Title: Amino acids, nucleosides and related metabolites in fasting serum of gallstone patients with the Liver Qi Stagnation pattern

Fasting serum was collected from adults with gallstones (cholelithiasis) whom traditional Chinese medicine practitioners had classed as having the 'Liver Qi Stagnation' syndrome pattern. The pattern is diagnosed from symptoms, tongue and pulse, and it is usually linked to distension, discomfort under the ribs and emotional stress. Amino acids, nucleosides and related polar metabolites were quantified by targeted liquid chromatography–tandem mass spectrometry against calibration standards.

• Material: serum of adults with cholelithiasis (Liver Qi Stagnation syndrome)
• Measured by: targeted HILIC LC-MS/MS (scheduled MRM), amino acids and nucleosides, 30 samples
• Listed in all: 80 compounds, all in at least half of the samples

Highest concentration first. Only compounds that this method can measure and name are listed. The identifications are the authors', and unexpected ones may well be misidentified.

Rank,Metabolite
1,Glutamine
2,Lysine
3,Uric acid
4,Alanine
5,Valine
6,Leucine
7,Threonine
8,Phenylalanine
9,Proline
10,Serine
11,Glutamic acid
12,Tyrosine
13,Tryptophan
14,Cystine
15,Taurine
16,Carnitine
17,Isoleucine
18,Asparagine
19,Betaine
20,Creatinine
21,Methionine
22,Ornithine
23,Histidine
24,Citrulline
25,Creatine
26,Xanthine
27,Hypoxanthine
28,2-Aminobutyric acid
29,Hydroxyproline
30,Choline
31,Pseudouridine
32,Kynurenine
33,Uridine
34,SDMA
35,Homoarginine
36,Norvaline
37,3-Aminobutanoic acid
38,Phenylacetylglutamine
39,beta-Alanine
40,Ethanolamine
41,Ergothioneine
42,N-Acetylornithine
43,Guanidoacetic acid
44,N1-Methyl-2-pyridone-5-carboxamide
45,Indoleacetic acid
46,Pipecolic acid
47,Glycyl-valine
48,N-Acetylalanine
49,Trimethylamine N-oxide
50,2-Pyrrolidinone
51,Dihydrouridine
52,Serotonin
53,N-Acetylthreonine
54,3-Methylhistidine
55,Thyroxine
56,Methionine sulfoxide
57,N6-Acetyllysine
58,Dimethylglycine
59,4-Guanidinobutanoic acid
60,Pantothenic acid
61,N-Acetyl-beta-alanine
62,Trigonelline
63,1-Methylinosine
64,1-Methylguanosine
65,N-Acetyltyrosine
66,Cytidine
67,4-Acetamidobutanoic acid
68,5'-Methylthioadenosine
69,N-alpha-Acetylarginine
70,S-Adenosylhomocysteine
71,"N2,N2-Dimethylguanosine"
72,1-Methylnicotinamide
73,N-Acetylglutamine
74,2'-O-Methyluridine
75,7-Methylguanine
76,Uracil
77,N-Acetylhistidine
78,4-Pyridoxic acid
79,Leucyl-glycine
80,Tryptamine

Glutamine, lysine, uric acid, alanine and valine are the most concentrated metabolites, a typical pattern for human serum.